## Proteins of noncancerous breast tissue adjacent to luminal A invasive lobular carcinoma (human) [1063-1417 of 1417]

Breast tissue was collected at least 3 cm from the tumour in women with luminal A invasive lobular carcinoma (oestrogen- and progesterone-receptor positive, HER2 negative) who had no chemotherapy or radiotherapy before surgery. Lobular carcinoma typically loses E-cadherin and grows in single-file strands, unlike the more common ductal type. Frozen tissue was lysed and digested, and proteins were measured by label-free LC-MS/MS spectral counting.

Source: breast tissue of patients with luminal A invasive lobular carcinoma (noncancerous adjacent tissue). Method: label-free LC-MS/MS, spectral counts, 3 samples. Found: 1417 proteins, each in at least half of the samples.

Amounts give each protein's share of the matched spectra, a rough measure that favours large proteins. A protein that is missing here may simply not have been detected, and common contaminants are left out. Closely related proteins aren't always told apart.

rank	gene	abundance (ppm)
1063	ADAR	120
1064	FKBP5	120
1065	GLRX	120
1066	CHID1	120
1067	ATP5F1C	120
1068	ACADM	120
1069	MFGE8	120
1070	AGO3	120
1071	MT-CO2	120
1072	SAA1/SAA2	120
1073	LOX	120
1074	TMED2	120
1075	FBXO2	120
1076	DST	120
1077	RAB5A	120
1078	CTBP2/CTBP1	120
1079	KANK2	110
1080	ARL8A/ARL8B	110
1081	RAB14	110
1082	PTGES3	110
1083	NIBAN2	110
1084	HDGFL3	110
1085	IVD	110
1086	DYNC1I2	110
1087	NUDT5	110
1088	SNAP91/PICALM	110
1089	PRKACA/PRKACG/PRKACB	110
1090	PAFAH1B3	110
1091	DNM1L	110
1092	RCC1	110
1093	UFL1	110
1094	HEXA	110
1095	IGHV1-18	110
1096	RAB10	110
1097	HPRT1	110
1098	GLA	110
1099	DAZAP1	110
1100	CRIP1	110
1101	ALDH16A1	110
1102	COPS2	110
1103	LMAN2	110
1104	HDHD2	110
1105	SORBS2	110
1106	ACP1	110
1107	CTSC	110
1108	ACAD9	110
1109	DNM2/DNM1/DNM3	110
1110	GGT5	110
1111	DDX5	110
1112	NIT2	110
1113	CLTA	110
1114	RPRD1B	110
1115	LAMA3	110
1116	ARPC1A	110
1117	RPA3	110
1118	PSMA3	110
1119	EIF3I	110
1120	CBR3/CBR1	110
1121	EMD	110
1122	RAP1A	110
1123	PPT1	110
1124	NSFL1C	110
1125	TXNDC12	110
1126	SNCG	110
1127	SYNPO2	110
1128	MYO6	110
1129	SLC25A12	110
1130	SFRP4	110
1131	STX7	110
1132	STOML2	110
1133	EIF5	110
1134	CD74	100
1135	RAB6A/RAB39A/RAB6B	100
1136	STRAP	100
1137	GPX4	100
1138	EFHD2/EFHD1	100
1139	ISOC1	100
1140	PGM5	100
1141	SERPINA7	100
1142	RAB11FIP1	100
1143	REEP5	100
1144	SUCLG1	100
1145	IPO5/RANBP6	100
1146	OAT	100
1147	PCMT1	100
1148	S100A1	100
1149	HNRNPH2	100
1150	TACSTD2	100
1151	ATP5MK	98
1152	KLKB1	98
1153	EPHX2	97
1154	DYNLL1	97
1155	RPL19	97
1156	SH3GL1	97
1157	MGST3	97
1158	ACIN1	97
1159	GET3	97
1160	SMU1	97
1161	ATP6V1B1/ATP6V1B2	97
1162	DNAJA2	97
1163	TUBA4A	97
1164	MOGS	97
1165	HDAC1/HDAC2	97
1166	CTSB	97
1167	SNTB2	97
1168	SEPTIN8	97
1169	RPL28	97
1170	ALDH4A1	97
1171	LRRC59	97
1172	GSS	97
1173	SEC22B	97
1174	PSMB9	97
1175	HIBCH	97
1176	PTGDS	95
1177	PI16	95
1178	MST1/MST1L	94
1179	SDHB	94
1180	DCPS	93
1181	IGKV1-6/IGKV1-12/IGKV1-39/…	93
1182	MMP16	93
1183	MATN2	93
1184	DDX50/DDX21	93
1185	SSRP1	93
1186	RPS27	93
1187	HMGA1	93
1188	GNG12	89
1189	NIF3L1	89
1190	ARL6IP5	89
1191	LGMN	89
1192	DNAJB11	89
1193	BCAT2	89
1194	RNASE4	89
1195	ACSL4/ACSL3	88
1196	ME2	88
1197	MYDGF	88
1198	GSTT2/GSTT2B	88
1199	ISYNA1	88
1200	RCN3	88
1201	DNAJA1	88
1202	CLTB	88
1203	DNAJB1	88
1204	ASS1	88
1205	CRABP1	88
1206	RAB1A	88
1207	SUSD2	88
1208	ITIH5	88
1209	ATP6V1G1	88
1210	POGLUT3	88
1211	TNPO1	88
1212	PDIA5	88
1213	SSR1	88
1214	IGLV4-69	85
1215	SLC2A1	85
1216	LMAN1	84
1217	AP1B1	84
1218	RAB21	84
1219	HEBP1	84
1220	TFG	84
1221	LRRC17	84
1222	HSD17B4	84
1223	OSBP/OSBP2	84
1224	PSMB6	84
1225	SRSF4/SRSF5/SRSF6	84
1226	NACA/NACA4P	84
1227	CAPRIN1	84
1228	GLIPR2	84
1229	MBOAT7	84
1230	MARS1	84
1231	PDLIM3	84
1232	PRKRA	84
1233	IDH3A	84
1234	COPS3	84
1235	EML2	84
1236	ITGAV	84
1237	ANG	84
1238	HSPH1	84
1239	ECI2	84
1240	LSM8	84
1241	RPL37A	84
1242	SCRN2	80
1243	HLA-C	80
1244	RPL29	80
1245	TMEM205	80
1246	DEK	80
1247	QARS1	80
1248	SRRT	76
1249	ENO2	76
1250	LSP1	76
1251	SFRP2	76
1252	ITGB6	76
1253	IGKV1D-33/IGKV1-33	76
1254	ISLR	76
1255	RANBP1	75
1256	TRA2A	75
1257	NAXE	75
1258	PCCB	75
1259	SAE1	75
1260	ABI1	75
1261	APPL1	75
1262	NDUFA2	75
1263	CRKL	75
1264	ABHD10	75
1265	CSNK2B	75
1266	AHCYL1/AHCYL2	75
1267	ANP32E	75
1268	THUMPD1	75
1269	PSMB2	75
1270	TUBB6	75
1271	U2AF1	75
1272	CTSZ	75
1273	EIF1AY/EIF1AX	75
1274	ARF6	75
1275	TMED9	75
1276	VPS29	75
1277	CMBL	75
1278	PDLIM5	75
1279	AK3	75
1280	DNAJC8	75
1281	TUBB8	75
1282	LMOD1	75
1283	SELENOM	71
1284	ZNF207	71
1285	CACYBP	71
1286	TJP1	71
1287	ALDH3A2	71
1288	ITPR2/ITPR3/ITPR1	71
1289	GYG1	71
1290	DAG1	71
1291	SF3B5	71
1292	AP2S1	71
1293	MTA2	71
1294	RPL34	71
1295	TMEM109	71
1296	LSM2	71
1297	DBN1	71
1298	MUC1	71
1299	UBE2V1/UBE2V2	71
1300	PSMC1	71
1301	RPA2	71
1302	YWHAH	71
1303	SRP9	71
1304	NDUFS5	71
1305	NIPSNAP1	71
1306	TOLLIP	71
1307	VAMP2/VAMP3	71
1308	RARRES2	67
1309	APOM	67
1310	DEFA1/DEFA3	67
1311	CPT2	62
1312	RAE1	62
1313	TIMM13	62
1314	TBCA	62
1315	TOMM70	62
1316	SUN1	62
1317	TIMM8A	62
1318	RAD21	62
1319	SF3A2	62
1320	SEPHS1	62
1321	GMFG	62
1322	SPAG9	62
1323	SNRPE	62
1324	CES1/CES1P1	62
1325	EIF3F	62
1326	NDUFS8	62
1327	SLK	62
1328	NDUFB10	62
1329	SDCBP	62
1330	IGFALS	62
1331	ECHDC1	62
1332	CCAR1	62
1333	MT2A/MT1E/MT1G/…	62
1334	ENAH	62
1335	COPS8	62
1336	MTDH	62
1337	PXN	62
1338	CISD1	62
1339	NUDC	62
1340	MDK	62
1341	KIAA1217	58
1342	SFXN3	58
1343	SACM1L	58
1344	AQP1	58
1345	NDUFAB1	58
1346	PDGFRB	58
1347	DNAJA3	58
1348	SNX5	58
1349	LSM3	58
1350	NHP2	58
1351	RAC2/RAC3/RAC1	58
1352	FLOT1	58
1353	BCKDHA	58
1354	STAT5A/STAT5B	58
1355	TBCB	58
1356	TAX1BP3	58
1357	RRAS	58
1358	PFN2	58
1359	GBP1/GBP2	58
1360	HDGFL2	58
1361	GAR1	49
1362	CUL3	49
1363	COX7A2	49
1364	HACD3	49
1365	STARD10	49
1366	ACTBL2	49
1367	UFM1	49
1368	OMD	49
1369	SCOC	49
1370	PROS1	49
1371	HMGN4	49
1372	ATP5ME	49
1373	SNW1	49
1374	SRP54	49
1375	ECPAS	49
1376	ATP5MF	49
1377	GLRX3	49
1378	STX12	49
1379	GCDH	49
1380	SLC25A4	49
1381	RPS28	49
1382	CHTOP	49
1383	CHCHD3	49
1384	TIA1/TIAL1	49
1385	NFKB1	49
1386	CENPV	49
1387	PTMA	49
1388	FUCA1	49
1389	PCCA	49
1390	MAN2B1	49
1391	SBDS	49
1392	EIF2S2	49
1393	SRSF7	49
1394	BDH2	49
1395	PIP4K2A	49
1396	COPS4	49
1397	TPD52	49
1398	PCBD1	49
1399	NHERF2	49
1400	TRMT112	49
1401	GNAI3	49
1402	PNP	49
1403	YAP1	49
1404	NDUFS7	49
1405	TSTD1	49
1406	GORASP2	49
1407	OCIAD1	49
1408	H2AX/H2AC1	49
1409	RDX	49
1410	RELA	49
1411	UACA	49
1412	RALA	49
1413	LXN	49
1414	SRP72	49
1415	EXOC2	49
1416	DYNLRB2/DYNLRB1	49
1417	HSP90AB2P	49